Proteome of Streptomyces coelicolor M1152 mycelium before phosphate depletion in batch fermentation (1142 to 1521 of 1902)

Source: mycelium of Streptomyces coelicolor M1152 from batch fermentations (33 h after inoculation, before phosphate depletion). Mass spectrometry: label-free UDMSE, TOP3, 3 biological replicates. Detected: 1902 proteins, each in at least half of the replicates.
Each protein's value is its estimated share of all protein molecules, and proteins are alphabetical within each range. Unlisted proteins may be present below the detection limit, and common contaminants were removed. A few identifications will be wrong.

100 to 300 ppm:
Acetylornithine aminotransferase (argD); Beta-ketoacyl-[acyl-carrier-protein] synthase III 4 (fabH4); Imidazole glycerol phosphate synthase subunit HisH (hisH); Potassium-transporting ATPase KdpC subunit (kdpC); NAD kinase 2 (nadK2); ATP-dependent 6-phosphofructokinase 3 (pfkA3); Adenine-specific methyltransferase PglX (pglX); Pyridoxamine 5'-phosphate oxidase family protein (SCO0197); DUF3500 domain-containing protein (SCO0326); putative glycosyl transferase (SCO0398); putative acetyltransferase (SCO0954); putative oxidoreductase (SCO1088); Roadblock/LAMTOR2 domain-containing protein (SCO1155).
putative methyltransferase (SCO1162); putative transcriptional regulatory protein (SCO1261); putative membrane protein (SCO1319); Chromosome segregation ATPase (SCO1407); Uncharacterized protein (SCO1907); putative O-methyltransferase (SCO2338); putative sugar-binding receptor (SCO2404); putative reductase (SCO2469); SEC-C domain-containing protein (SCO2855); putative helicase protein (SCO2952); phosphoribosylaminoimidazole carboxylase ATPase subunit PurK (SCO3060); putative secreted protein (SCO3222); Uncharacterized protein SCO3923 (SCO3923).
putative serine/threonineprotein kinase (SCO3941); putative tetR-family transcriptional regulator (SCO4118); putative membrane protein (SCO4242); Excreted virulence factor EspC, type VII ESX diderm (SCO4516); putative membrane protein (SCO4541); nitrate reductase beta chain NarH3 (SCO4948); putative D-amino acid deaminase (SCO4987); putative oxidoreductase (SCO5492); putative 4-aminobutyrate aminotransferase (SCO5676); putative acyl-CoA dehydrogenase (SCO6106); putative transposase (SCO6338); putative glycerol dehydrogenase (SCO6754); putative oxidoreductase (SCO7109).
putative transcriptional regulator (SCO7173); Homoserine kinase (thrB).

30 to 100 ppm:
Putative agmatine deiminase (aguA); Probable allantoicase (alc); Allantoinase (allB); Biotin synthase (bioB); Sensor protein CseC (cseC); HTH-type transcriptional repressor DasR (dasR); Chromosomal replication initiator protein DnaA (dnaA); Chaperone protein DnaJ 2 (dnaJ2); Bifunctional F420 biosynthesis protein FbiB (fbiB); Fe(3+) ions import ATP-binding protein FbpC (fbpC); Aminomethyltransferase (gcvT); Glycerol kinase 2 (glpK2); Glycerol-3-phosphate dehydrogenase [NAD(P)+] (gpsA); Imidazole glycerol phosphate synthase subunit HisF (hisF); Histidinol-phosphatase (hisN); Homogentisate 1,2-dioxygenase (hmgA); RNA polymerase principal sigma factor HrdD (hrdD); Octanoyltransferase (lipB); 5-methyltetrahydropteroyltriglutamate--homocysteine methyltransferase (metE); 1,4-dihydroxy-6-naphtoate synthase (mqnD); Endonuclease NucS (nucS); NADH-quinone oxidoreductase subunit B 1 (nuoB1); NADH-quinone oxidoreductase subunit G (nuoG); Serine/threonine-protein kinase PkaA (pkaA).
Phosphatidylserine decarboxylase proenzyme (psd); Peptidyl-tRNA hydrolase (pth); Orotate phosphoribosyltransferase (pyrE); Recombination protein RecR (recR); Redox-sensing transcriptional repressor Rex (rex); Probable dual-specificity RNA methyltransferase RlmN (rlmN); Ribonuclease HI (rnhA); putative secreted neuraminidase (SCO0033); putative secreted protein (SCO0072); CBS domain-containing protein (SCO0169); UspA domain-containing protein (SCO0181); putative dehydrogenase (SCO0189); CBS domain-containing protein (SCO0210); putative integral membrane protein (SCO0245); putative integral membrane protein (SCO0246); ABM domain-containing protein (SCO0260); putative LysR-family transcriptional regulator (SCO0262); TIR domain-containing protein (SCO0305); putative membrane protein (SCO0385); Uncharacterized protein (SCO0388); putative lipoprotein (SCO0389); aminotransferase (SCO0435); putative secreted protein (SCO0445); Carboxymuconolactone decarboxylase-like domain-containing protein (SCO0469).
putative MarR-family transcriptional regulator (SCO0487); putative hydrolase (SCO0488); putative formyltransferase (SCO0499); putative gas vesicle synthesis protein (SCO0651); putative DeoR-family transcriptional regulator. (SCO0659); putative transferase (SCO0731); putative secreted protein (SCO0736); putative hydrolase (SCO0740); Nitroreductase family deazaflavin-dependent oxidoreductase (SCO0775); putative cytochrome P450. (SCO0801); putative TetR-family regulator. (SCO0857); Pyridoxamine 5'-phosphate oxidase N-terminal domain-containing protein (SCO0906); putative dehydrogenase (SCO0907); Diacylglycerol O-acyltransferase (SCO0958); putative tetR-family transcriptional regulator (SCO1003); putative mut-like protein (SCO1013); putative aminotransferase (SCO1054); putative beta-glucosidase (SCO1059); Uncharacterized protein (SCO1080); putative aldolase (SCO1087); putative acetyltransferase (SCO1091); XdhC family protein (SCO1131); putative oxidoreductase (SCO1199); ornithine aminotransferase (SCO1223).
putative gntR-family transcriptional regulator (SCO1262); putative gntR-family regulatory protein (SCO1289); putative exonuclease (SCO1301); putative oxidoreductase (SCO1335); DinB family protein (SCO1340); putative large secreted protein (SCO1402); putative membrane protein (SCO1403); Amidohydrolase 3 domain-containing protein (SCO1424); Luciferase-like domain-containing protein (SCO1453); putative inosine monophosphate dehydrogenase (SCO1461); putative peptidyl-prolyl cis-trans isomerase (SCO1510); putative membrane protein (SCO1540); putative oxidoreductase (SCO1569); glycine betaine transport system permease protein (SCO1620); putative cytochrome P450 (SCO1626); WYL domain-containing protein (SCO1637); tRNA (adenine(58)-N(1))-methyltransferase TrmI (SCO1651); putative two-component response regulator (SCO1654); putative gluconate dehydrogenase (SCO1681); putative tetR transcriptional regulator (SCO1691); putative penicillin acylase (SCO1694); putative ABC-transporter ATP-binding protein (SCO1719); putative acyl CoA dehydrogenase (SCO1750); putative DNA hydrolase (SCO1767).
putative pseudouridine synthase (SCO1768); putative iron-siderophore uptake system ATP- binding component (SCO1785); GCN5-related N-acetyltransferase-like domain-containing protein (SCO1788); UPF0098 protein SCO1794 (SCO1794); Metalloprotease TldD/E C-terminal domain-containing protein (SCO1817); putative ABC transporter ATP binding protein. (SCO1840); cob(I)alamin adenosyltransferase (EC 2.5.1.17) (SCO1851); Sirohydrochlorin chelatase (SCO1858); putative IclR-family transcriptional regulator (SCO1872); putative formate dehydrogenase (SCO2004); Thioesterase domain-containing protein (SCO2005); putative anthranilate synthase component I (SCO2043); putative regulatory protein (SCO2094); putative anthranilate synthase (SCO2117); Phospholipid/glycerol acyltransferase domain-containing protein (SCO2122); Calcineurin-like phosphoesterase domain-containing protein (SCO2130); cytochrome C heme-binding subunit (SCO2150); Uncharacterized protein (SCO2203); Tetratrico peptide repeat group 5 domain-containing protein (SCO2219); methionine aminopeptidase (SCO2266); secreted acetylxylan esterase (SCO2291); KHG/KDPG aldolase (SCO2298); GTP cyclohydrolase 1 type 2 homolog (SCO2301); putative methyltransferase (SCO2317).
putative hydrolase (SCO2346); Phosphoribosyltransferase (SCO2362); putative ATP/GTP-binding protein (SCO2363); Beta-lactamase-related domain-containing protein (SCO2380); putative secreted protein (SCO2438); putative ABC transporter (SCO2464); putative 3-oxoacyl-[acyl-carrier protein] reductase (SCO2477); putative ABC-transporter metal-binding lipoprotein (SCO2505); phosphoglycerate mutase (SCO2576); rod shape-determining protein (SCO2610); PPM-type phosphatase domain-containing protein (SCO2667); putative 2-hydroxyacid-family dehydrogenase (SCO2696); methylmalonic acid semialdehyde dehydrogenase (SCO2726); HTH merR-type domain-containing protein (SCO2728); putative LacI-family transcriptional regulator. (SCO2753); acyl-CoA dehydrogenase (SCO2774); putative sugar binding secreted protein (SCO2795); putative mutase (SCO2806); putative decarboxylase (SCO2822); Uncharacterized protein (SCO2858); putative cytochrome P450. (SCO2883); DUF1707 domain-containing protein (SCO2893); putative oxidoreductase (SCO2940); putative transcriptional regulator (SCO2958).
putative regulatory protein (SCO3018); phosphomannomutase (SCO3028); putative secreted protein (SCO3032); cyclopropane-fatty-acyl-phospholipid synthase (SCO3091); putative hydrolase (SCO3093); SUKH-4 family immunity protein (SCO3115); molybdenum cofactor biosynthesis protein (putative secreted protein) (SCO3179); molybdopterin biosynthesis protein. (SCO3181); Purine nucleoside phosphorylase (SCO3188); putative mechanosensitive channel (SCO3190); putative lipoprotein (SCO3194); putative 1-phosphofructokinase (SCO3197); putative 4-hydroxyphenylpyruvic acid dioxygenase (SCO3229); 3'-phosphate/5'-hydroxy nucleic acid ligase (SCO3299); putative aminotransferase (SCO3306); Hemerythrin-like domain-containing protein (SCO3313); Uncharacterized protein (SCO3353); putative large ATP-binding protein (SCO3369); putative large ATP-binding protein (SCO3370); putative dihydropteroate synthase (SCO3398); Uncharacterized protein (SCO3432); putative secreted protein (SCO3498); Uncharacterized protein (SCO3538); putative transferase (SCO3545).
putative small secreted protein (SCO3546); putative transpeptidase (SCO3580); putative membrane protei (SCO3620); putative serine-threonine protein kinase (SCO3621); putative membrane protein (SCO3652); putative aspartate aminotransferase (SCO3658); Coenzyme Q-binding protein COQ10 START domain-containing protein (SCO3688); putative carbonic anhydrase (SCO3721); putative stress response protein (SCO3727); Sporulation protein (SCO3766); PhoX family protein (SCO3790); putative hydrolase (SCO3807); putative serine/threonine protein kinase (SCO3820); putative ion channel membrane protein (SCO3826); DUF2252 domain-containing protein (SCO3841); putative secreted penicillin-binding protein (SCO3847); putative membrane protein (SCO3895); putative secreted penicillin-binding protein (SCO3901); putative beta-lactamase (SCO3912); putative transcriptional regulator (SCO3914); putative ABC transporter ATP-binding protein (SCO3956); Conserved hypothetical membrane protein (SCO3967); FAD-binding FR-type domain-containing protein (SCO4048); ABC transport protein_ ATP-binding subunit (SCO4075).
putative LSR2-like protein (SCO4076); putative NADH dehydrogenase (SCO4119); putative membrane protein (SCO4126); phosphate-binding protein precursor (SCO4142); CHAD domain-containing protein (SCO4144); putative hydrolase (SCO4160); Asparaginase (SCO4185); putative DNA-binding protein (SCO4198); YbjN domain-containing protein (SCO4205); Gp5/Type VI secretion system Vgr protein OB-fold domain-containing protein (SCO4246); putative secreted protein (SCO4251); putative response regulator (SCO4261); putative DNA-binding protein (SCO4301); putative integral membrane ATPase (SCO4332); putative acyl CoA dehydrogenase (SCO4382); putative formyltetrahydrofolate deformylase (fragment) (SCO4403); putative acetyltransferase (SCO4417); putative secreted protein (SCO4472); putative integral membrane protein (SCO4474); putative serine/threonine protein kinase (SCO4488); putative cell division-related protein (SCO4508); Hydrolase (SCO4581); putative polyprenyl diphosphate synthase (SCO4583); NADPH-dependent FMN reductase-like domain-containing protein (SCO4587).
Tetratricopeptide repeat protein (SCO4588); methionine aminopeptidase (SCO4724); isobutiryl CoA mutase_ small subunit (SCO4800); betaine aldehyde dehydrogenase (SCO4828); Carboxymuconolactone decarboxylase-like domain-containing protein (SCO4835); nitrate reductase delta chain NarJ3 (SCO4949); putative marR-family transcriptional regulator (SCO4961); putative aminotransferase (SCO4984); putative secreted protein (SCO5048); putative bifunctional protein (SCO5064); BldKA_ putative ABC transport system integral membrane protein (SCO5112); ferredoxin (SCO5135); Cytokinin riboside 5'-monophosphate phosphoribohydrolase (SCO5140); dihydropteroate synthase (SCO5141); putative reductase (SCO5176); DAGKc domain-containing protein (SCO5241); RNA polymerase sigma factor (SCO5243); acetyltransferase (SCO5251); Zinc finger CGNR domain-containing protein (SCO5256); DUF4097 domain-containing protein (SCO5265); putative sensor-like histidine kinase (SCO5304); putative ABC transporter_ ATP-binding subunit (SCO5383); putative ABC transporter ATP-binding subunit (SCO5393); putative transport system kinase (SCO5400).
cholesterol esterase (SCO5420); putative pyridoxal-phosphate-dependent aminotransferase (SCO5486); Cupin type-2 domain-containing protein (SCO5497); Fumarylacetoacetate hydrolase family protein (SCO5546); putative transmembrane protein (SCO5575); putative signal peptidase I (SCO5598); putative ATP /GTP-binding protein (SCO5629); NADAR domain-containing protein (SCO5665); putative lipoprotein (SCO5686); Putative zinc metalloprotease SCO5695 (SCO5695); putative kinase (SCO5700); CobQ/CobB/MinD/ParA nucleotide binding domain-containing protein (SCO5717); Uncharacterized zinc protease SCO5738 (SCO5738); putative membrane protein (SCO5741); two-component regulator (SCO5749); Histidine phosphatase family protein (SCO5808); putative DNA hydrolase with mutT domain (SCO5817); putative DNA-binding protein (SCO5855); putative 8-amino-7-oxononanoate synthase (SCO5890); probable membrane protein (SCO5898); Uncharacterized RNA methyltransferase SCO5901 (SCO5901); putative membrane protein (SCO5952); putative regulator (SCO5982); probable ABC-transport system ATP binding protein (SCO6010).
Uncharacterized protein (SCO6019); putative transferase (SCO6024); conserved hypothetical protein (SCO6068); putative dipeptidase (SCO6076); Uncharacterized protein (SCO6083); putative acetyltransferase (SCO6103); esterase (SCO6108); putative secreted hydrolase (SCO6109); putative regulatory protein (SCO6134); putative two-component system response regulator (SCO6140); Endonuclease/exonuclease/phosphatase domain-containing protein (SCO6176); putative secreted protein (SCO6197); putative secreted protein (SCO6224); putative secreted FAD-binding protein (SCO6272); putative decarboxylase (SCO6284); putative regulatory protein (SCO6286); putative gamma-glutamyltranspeptidase (putative secreted protein) (SCO6407); DUF3558 domain-containing protein (SCO6419); Uncharacterized protein (SCO6429); (S)-ureidoglycine aminohydrolase cupin domain-containing protein (SCO6433); Putative S-adenosyl-L-methionine-dependent methyltransferase SCO6443 (SCO6443); N-acetyltransferase domain-containing protein (SCO6446); PAS domain-containing protein (SCO6484); Methyltransferase domain-containing protein (SCO6549).
putative ATP/GTP binding protein (SCO6623); putative solute-binding lipoprotein (SCO6644); putative two-component regulator (SCO6667); putative glucosidase (SCO6670); putative transcriptional regulator (SCO6713); putative fatty acid oxidative multifunctional enzyme (SCO6732); putative ABC transporter (SCO6742); putative transcriptional accessory protein (SCO6743); putative integral membrane transferase (SCO6752); putative transferase (SCO6755); putative glycosyltransferase (SCO6756); probable aminotransferase (SCO6769); Tyrosine specific protein phosphatases domain-containing protein (SCO6772); probable acyl-coA dehydrogenase (SCO6791); 2-amino-3-ketobutyrate coenzyme A ligase (SCO6800); putative secreted protein. (SCO6828); Uncharacterized protein (SCO6866); Uncharacterized lipoprotein SCO6871 (SCO6871); Restriction endonuclease type IV Mrr domain-containing protein (SCO6953); DUF4916 domain-containing protein (SCO6960); DhaL domain-containing protein (SCO7072); phosphoenolpyruvate--glycerone phosphotransferase (SCO7073); pyruvate dehydrogenase E1 component (SCO7124); putative regulatory protein (SCO7137).
putative aldehyde dehydrogenase (SCO7139); putative protease (putative secreted protein) (SCO7256); DinB-like domain-containing protein (SCO7269); putative thioredoxin reductase. (SCO7298); putative ABC-transport protein_ ATP-binding component. (SCO7400); putative cytochrome P450-family protein. (SCO7418); putative sensor histidine-kinase. (SCO7422); probable aldehyde dehydrogenase. (SCO7436); putative secreted protein (SCO7453); putative flavin-binding monooxygenase (SCO7468); putative membrane protein (SCO7477); glyceraldehyde 3-phosphate dehydrogenase (SCO7511); putative solute binding lipoprotein (SCO7555); putative secreted protein (SCO7657); putative oxidoreductase (SCO7705); Uncharacterized protein (SCO7723); N-acetyltransferase domain-containing protein (SCO7730); putative DNA-binding protein (SCO7767); Cell division protein SepF 2 (sepF2); Integration host factor (sihF); tRNA(Ile)-lysidine synthase (tilS); tRNA pseudouridine synthase B (truB); tRNA N6-adenosine threonylcarbamoyltransferase (tsaD); Isoprenyl transferase 1 (uppS1).
Valine dehydrogenase (vdh); Probable cell division protein WhiA (whiA); Exodeoxyribonuclease 7 large subunit (xseA).